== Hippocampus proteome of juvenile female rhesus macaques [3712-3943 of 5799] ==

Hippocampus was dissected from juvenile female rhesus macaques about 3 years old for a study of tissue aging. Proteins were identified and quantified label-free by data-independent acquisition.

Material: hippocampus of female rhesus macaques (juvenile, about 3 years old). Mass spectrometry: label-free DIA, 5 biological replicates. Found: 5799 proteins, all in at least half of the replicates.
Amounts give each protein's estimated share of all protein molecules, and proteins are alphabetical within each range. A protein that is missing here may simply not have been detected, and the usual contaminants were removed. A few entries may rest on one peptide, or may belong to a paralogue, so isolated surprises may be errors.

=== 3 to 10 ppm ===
A0A1D5Q0A6; A0A1D5Q108; A0A1D5Q442; A0A1D5Q539; A0A1D5Q5U3; A0A1D5Q650; A0A1D5Q6Q7; A0A1D5Q8L9; A0A1D5Q8W3; A0A1D5QD14; A0A1D5QD61; A0A1D5QG23; A0A1D5QG28; A0A1D5QGW3; A0A1D5QIS1; A0A1D5QKY0; A0A1D5QLS5; A0A1D5QQ67; A0A1D5QQI2; A0A1D5QR52; A0A1D5QTL0; A0A1D5QX22; A0A1D5QZ30; A0A1D5QZ95; A0A1D5R6V8; A0A1D5RFZ9; A0A1D5RJ86; ATP binding cassette subfamily A member 3 (ABCA3) [F6QGN7]; ATP binding cassette subfamily A member 8 (ABCA8) [A0A1D5QKQ4].
Acyl-CoA-binding domain-containing protein 6 (ACBD6) [A0A1D5QZY3]; Acyl-coenzyme A oxidase (ACOX3) [G7MSH1]; Adenosine deaminase 2 (ADA2) [F7GX39]; 1-acyl-sn-glycerol-3-phosphate acyltransferase delta (AGPAT4) [G7MR08]; Alkylglycerone-phosphate synthase (AGPS) [F6TGL3]; A-kinase anchor protein 10, mitochondrial (AKAP10) [H9EQU6]; GDP-Man:Man(3)GlcNAc(2)-PP-Dol alpha-1,2-mannosyltransferase (ALG11) [H9FUM4]; Arachidonate 15-lipoxygenase (ALOX15) [F7EPQ4]; E3 ubiquitin-protein ligase AMFR (AMFR) [H9FSX0]; Amyloid beta precursor like protein 2 (APLP2) [A0A1D5Q110]; Asporin (ASPN) [G7NF18]; Autophagy related 2B (ATG2B) [F6PWT8]; Autophagy protein 5 (ATG5) [F7CGZ3]; BAG family molecular chaperone regulator 3 (BAG3) [F6R2V4]; Mitochondrial chaperone BCS1 (BCS1L) [F7HF82]; Brain-derived neurotrophic factor (BDNF) [A0A1D5QAT2]; Calcium/calmodulin-dependent protein kinase II inhibitor 1 (CAMK2N1) [F7HAQ0]; Calmodulin regulated spectrin associated protein family member 2 (CAMSAP2) [F6VME1]; Calmodulin-binding transcription activator 2 (CAMTA2) [F7EU73]; Capping protein regulator and myosin 1 linker 1 (CARMIL1) [F7HSK1]; 3-oxoacyl-[acyl-carrier-protein] reductase (CBR4) [G7MSA6]; Copper chaperone for superoxide dismutase (CCS) [F7FL64]; Cyclosome subunit 8 (CDC23) [A0A1D5Q362]; Cadherin 8 (CDH8) [A0A1D5QZ34]; Cyclin-dependent kinase-like 5 (CDKL5) [A0A1D5RJM3]; Cilia- and flagella-associated protein 36 (CFAP36) [F6ZYI0]; Secretogranin-1 (CHGB) [F6RXB4]; Chimaerin (CHN1) [F7ESU8]; C-type lectin domain family 3 member B (CLEC3B) [F6T0W5].
Mitochondrial disaggregase (CLPB) [F7A045]; Metal transporter (CNNM3) [F7HCJ3]; Conserved oligomeric Golgi complex subunit 5 (COG5) [F6Q4U6]; COMM domain containing 10 (COMMD10) [G7MVK8]; COMM domain containing 7 (COMMD7) [F7BFG0]; Corticotropin-releasing factor-binding protein (CRHBP) [F7DGB5]; Tyrosine-protein kinase (CSK) [F7GRP2]; NADH-cytochrome b5 reductase (CYB5R2) [H9FVQ4]; DENN domain containing 10 (DENND10) [H9EVJ4]; DENN domain containing 1A (DENND1A) [A0A1D5R2I8]; Disco-interacting protein 2 homolog C (DIP2C) [H9FRJ5]; DIS3-like exonuclease 2 (DIS3L2) [H9FPW8]; Dedicator of cytokinesis 10 (DOCK10) [F6SUF4]; D-aminoacyl-tRNA deacylase 2 (DTD2) [F6VY10]; Selenocysteine-specific elongation factor (EEFSEC) [H9EQT0]; Protein EFR3 homolog A (EFR3A) [H9FRT5]; Protein RCC2 (EGK_00297) [G7MH59]; Sodium/hydrogen exchanger (EGK_00434) [G7MHX9]; DBIRD complex subunit ZNF326 (EGK_00954) [G7MHV9]; GDP-fucose protein O-fucosyltransferase 1 (EGK_02521) [G7N539]; Mitochondrial antiviral-signaling protein (EGK_02625) [G7N2V5]; Ethanolamine kinase (EGK_03208) [G7N4F7]; Sulfite oxidase, mitochondrial (EGK_03782) [G7N7A9]; Transmembrane protein 43 (EGK_03985) [G7N7S8]; Transmembrane protein 163 (EGK_05728) [G7NB11]; Transmembrane prolyl 4-hydroxylase (EGK_11654) [G7MIP0]; Collagen alpha-1(VI) chain (EGK_13158) [G7MMF4]; DUF4097 domain-containing protein (EGK_14004) [G7MM17]; VPS10 domain-containing receptor SorCS2 (EGK_15541) [G7MSH5].
Protein GOLM2 (EGK_17440) [G7MX69]; Galactocerebrosidase (EGK_18439) [G7MYY2]; Protein deacetylase HDAC6 (EGK_20470) [G7NR76]; hypoxia-inducible factor-proline dioxygenase (EGLN1) [I2CX88]; ELMO domain containing 1 (ELMOD1) [G7NBT2]; Bis(5'-adenosyl)-triphosphatase ENPP4 (ENPP4) [F7GTS7]; F6Q1W7; F6TZC2; F6VD19; F6W9H1; F6WN61; F6YLF6; F7AHN7; F7CLE6; F7CUI1; F7DGV0; F7F4P7; F7G2D8; F7GHV7; F7H4K6; F7HN41; F7HTW4; Constitutive coactivator of peroxisome proliferator-activated receptor gamma (FAM120B) [A0A1D5QFK4]; Protein FAM160B1 isoform a (FAM160B1) [H9ESE8]; F-box and leucine rich repeat protein 20 (FBXL20) [F7HC15]; Fibroblast growth factor (FGF2) [F6SXE2]; Fibromodulin (FMOD) [F7FA56]; Focadhesin (FOCAD) [F7DMA4]; FMR1 autosomal homolog 2 (FXR2) [F6ZDG6].
1,4-alpha-glucan-branching enzyme (GBE1) [A0A1D5R8L3]; Golgi SNAP receptor complex member 1 (GOSR1) [A0A1D5Q2U8]; G protein-coupled receptor 162 (GPR162) [F7G1P0]; Glutamate receptor (GRID1) [F7HBB4]; Glutamate receptor (GRIK5) [H9FTE4]; Glutamate receptor interacting protein 1 (GRIP1) [F6PSW2]; H9ENV5; 3-hydroxyanthranilate 3,4-dioxygenase (HAAO) [G7N9Y6]; Hydroxyacylglutathione hydrolase like (HAGHL) [F7HDS9]; Haloacid dehalogenase-like hydrolase domain-containing protein 3 (HDHD3) [F7GY57]; E3 ubiquitin-protein ligase HECTD3 (HECTD3) [F7HR90]; 17S U2 SnRNP complex component HTATSF1 (HTATSF1) [F7HDT6]; Scaffold protein ILK (ILK) [A0A1D5R971]; Phosphatidylinositol 4,5-bisphosphate 5-phosphatase A (INPP5J) [F6QC29]; Katanin p80 WD40 repeat-containing subunit B1 (KATNB1) [G7NPV4]; ATP-sensitive inward rectifier potassium channel 10 (KCNJ10) [F6V197]; TLD domain-containing protein KIAA1609 (KIAA1609) [H9EZ39]; KIAA1671 (KIAA1671) [A0A1D5RCE7]; Kinesin-like protein (KIF3B) [F6S877]; LanC-like protein 3 (LANCL3) [A0A1D5QWE1]; Lymphocyte cytosolic protein 1 (LCP1) [F7A8Z5]; Probable D-lactate dehydrogenase, mitochondrial (LDHD) [F7HT65]; LIM domain kinase 1 (LIMK1) [H9ESB9]; LIM and cysteine-rich domains protein 1 (LMCD1) [G7MKT4]; Ig-like domain-containing protein (LOC714190) [F7DRY5]; 3-keto-steroid reductase/17-beta-hydroxysteroid dehydrogenase 7 (LOC720399) [F7HJP6]; LON peptidase N-terminal domain and ring finger 2 (LONRF2) [F7HKG3]; Mitogen-activated protein kinase kinase kinase kinase (MAP4K3) [A0A1D5RJ28]; Methionine--tRNA ligase, mitochondrial (MARS2) [F7HR31].
Myocyte enhancer factor 2D (MEF2D) [F6VKY1]; E3 ubiquitin-protein ligase (MGRN1) [F7FXG6]; Large ribosomal subunit protein uL1m (MRPL1) [F6UB30]; Large ribosomal subunit protein bL20m (MRPL20) [F7EZM8]; Large ribosomal subunit protein mL38 (MRPL38) [A0A1D5R4W9]; Myocardin related transcription factor B (MRTFB) [F7H4J5]; N-terminal amino-acid N(alpha)-acetyltransferase NatA (NAA10) [F7GKG6]; NADH-ubiquinone oxidoreductase chain 2 (ND2) [A0A088CE56]; NADH dehydrogenase [ubiquinone] 1 beta subcomplex subunit 1 (NDUFB1) [F6XBM3]; NLR family CARD domain containing 3 (NLRC3) [F6STG5]; Nucleolar protein 58 (NOP58) [A0A1D5Q1C2]; Neuropilin (NRP1) [F7HHM6]; NACHT and WD repeat domain-containing protein 2 (NWD2) [F6SP30]; 2'-5' oligoadenylate synthase (OAS2) [H9YY09]; Bifunctional 3'-phosphoadenosine 5'-phosphosulfate synthase 1 (PAPSS1) [F7GNZ7]; Polysaccharide biosynthesis domain containing 1 (PBDC1) [F7BGP6]; phosphorylase kinase (PHKG1) [F7DUK6]; Presequence protease, mitochondrial (PITRM1) [H9F6Q1]; Phosphoinositide phospholipase C (PLCH2) [F7GTZ8]; Paraoxonase (PON2) [F7H7I7]; Protein-serine O-palmitoleoyltransferase porcupine (PORCN) [F7A0U5]; Protein phosphatase 1B (PPM1B) [F6XPC8]; Protoporphyrinogen oxidase (PPOX) [F6WU54]; Protein phosphatase 1 regulatory inhibitor subunit 2 (PPP1R2) [F6T1H7]; Hypoxanthine phosphoribosyltransferase (PRTFDC1) [F6YAY4]; Phosphatidylserine synthase (PTDSS1) [F7F1E2]; Nicotinate-nucleotide pyrophosphorylase [carboxylating] (QPRT) [A0A1D5RE81]; Glutamyl-tRNA(Gln) amidotransferase subunit A, mitochondrial (QRSL1) [F7HTV5]; Rab11 family-interacting protein 2 (RAB11FIP2) [F7DNB3].
RAB31, member RAS onco family (RAB31) [F6U587]; RalA-binding protein 1 (RALBP1) [H9F9I6]; Ras protein specific guanine nucleotide releasing factor 1 (RASGRF1) [G7MYG6]; Raftlin family member 2 (RFTN2) [F7HR56]; Regulating synaptic membrane exocytosis 3 (RIMS3) [F6VN04]; E3 ubiquitin-protein ligase RNF123 (RNF123) [G7ML89]; RNA methyltransferase-like protein 1 (RNMTL1) [G7NHK1]; Ribosomal protein S6 kinase (RPS6KA2) [A0A1D5QGV7]; Ribosomal protein S6 kinase (RPS6KA3) [A0A1D5QWW8]; RUN domain-containing protein 3B (RUNDC3B) [F7H3W4]; Sec1 family domain containing 2 (SCFD2) [F7H4G0]; Secernin-2 (SCRN2) [F6VNV1]; Selenoprotein T (SELENOT) [F6U3K0]; Serine incorporator 3 (SERINC3) [F6S622]; Splicing factor 3B subunit 6 (SF3B6) [A0A1D5RF54]; Signal induced proliferation associated 1 like 1 (SIPA1L1) [G7MYK5]; Sialin (SLC17A5) [F7HGP8]; Arachidonate--CoA ligase (SLC27A1) [G7NMS0]; Ras-related protein Rab (SLC41A1) [F7HTT7]; Transporter (SLC6A7) [F7BSV0]; Synaptosomal-associated protein 29 (SNAP29) [F6UFJ7]; Sorting nexin (SNX32) [F6RB92]; Spondin-1 (SPON1) [H9EU02]; Sprouty related EVH1 domain containing 1 (SPRED1) [E2GMY6]; Sequestosome-1 (SQSTM1) [F7GSB8]; protein-serine/threonine phosphatase (SSH3) [F7AK49]; FACT complex subunit SSRP1 (SSRP1) [F7E0V3]; FACT complex subunit (SUPT16H) [G7MWS8]; Synaptic vesicle 2-related protein (SVOP) [A0A1D5QTU9].
Synaptotagmin-17 (SYT17) [H9F8M5]; threonine--tRNA ligase (TARSL2) [H9FPT2]; TBC1 domain family member 15 (TBC1D15) [A0A1D5QL52]; TBC1 domain family member 5 (TBC1D5) [G7MJW9]; Tectonin beta-propeller repeat containing 2 (TECPR2) [A0A1D5QL40]; Testis expressed 10 (TEX10) [A0A1D5Q8M7]; Transforming growth factor beta receptor associated protein 1 (TGFBRAP1) [F7AVU5]; Mitochondrial import inner membrane translocase subunit TIM23 (TIMM23) [F7A0I0]; Transmembrane protein 126B (TMEM126B) [F6WC76]; Transmembrane protein 59 like (TMEM59L) [F6R206]; Tensin 3 (TNS3) [A0A1D5R7H7]; Translocase of outer mitochondrial membrane 40 like (TOMM40L) [F6TJ53]; Trafficking protein particle complex subunit 2 (TRAPPC2) [F6Z6G0]; Thyrotropin-releasing hormone-degrading ectoenzyme (TRHDE) [F7G0I6]; Tetraspanin (TSPAN15) [F6Q657]; Tetratricopeptide repeat protein 9B (TTC9B) [H9F898]; Tubulin--tyrosine ligase-like protein 12 (TTLL12) [H9F929]; Tubby-like protein (TUB) [F6V6K5]; U2 small nuclear RNA auxiliary factor 1 (U2AF1) [F7BT41]; Ubiquitin conjugating enzyme E2 F (putative) (UBE2F) [A0A1D5QMB4]; UBX domain-containing protein 7 (UBXN7) [H9FSQ6]; UBAP1-MVB12-associated (UMA) domain containing 1 (UMAD1) [G7MLT3]; Uridine 5'-monophosphate synthase (UMPS) [F7H6L5]; ubiquitinyl hydrolase 1 (USP11) [F6TXQ2]; ubiquitinyl hydrolase 1 (USP54) [H9FQJ9]; Vezatin (VEZT) [F6ZZZ2]; vitamin-K-epoxide reductase (warfarin-sensitive) (VKORC1L1) [A0A1D5Q1P1]; WD repeat-containing protein 41 (WDR41) [H9EVS4]; Wnt ligand secretion mediator (WLS) [F6W7D4].